## Drosophila melanogaster RING-type E3 ubiquitin transferase (Mkrn1)

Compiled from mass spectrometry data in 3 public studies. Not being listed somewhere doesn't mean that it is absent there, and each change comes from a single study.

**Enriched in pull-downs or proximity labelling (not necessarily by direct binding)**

formaldehyde crosslinked vs non-crosslinked, in oligo-dT polyA+ RNA pull-downs from Drosophila S2 cells: quantified only in FA (n=3)
poly(A:U) vs poly(U), in nucleic acid affinity pull-downs from lysates of Drosophila melanogaster S2 cells: 5x (n=3)
Myc-Mkrn1 pull-down vs Myc-GFP pull-down, in anti-Myc pull-downs from Drosophila S2R+ cells: quantified only in Mkrn1 bait (n=3, technical repeats)